**RPEL1 – Ribulose-phosphate 3-epimerase in Gallus gallus**

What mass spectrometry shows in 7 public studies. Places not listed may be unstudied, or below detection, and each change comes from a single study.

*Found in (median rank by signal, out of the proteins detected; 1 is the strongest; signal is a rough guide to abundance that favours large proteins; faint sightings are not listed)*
• chondrogenic micromass culture — #1600 of 5900 (1 study)
• liver — #1600 of 5300 (1 study)
• brain — #2100 of 6300 (1 study)
• DT40 cells — #2200 of 4100 (1 study)
• bursa of Fabricius (Gallus gallus with Reticuloendotheliosis virus) — #3600 of 5600 (1 study)
• midbrain — #3700 of 5800 (1 study)

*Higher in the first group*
• day 15 vs day 1 of chondrogenic culture, in chondrogenic micromass cultures from chicken embryonic limb bud chondroprogenitor cells: 1.5× (n=3)

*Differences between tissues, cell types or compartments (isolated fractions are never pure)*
• migrasomes (collagen) vs cell body, in Gallus gallus embryo cells: 1.7× lower (n=3)
• migrasomes (trypsin) vs cell body, in Gallus gallus embryo cells: 1.7× lower (n=2)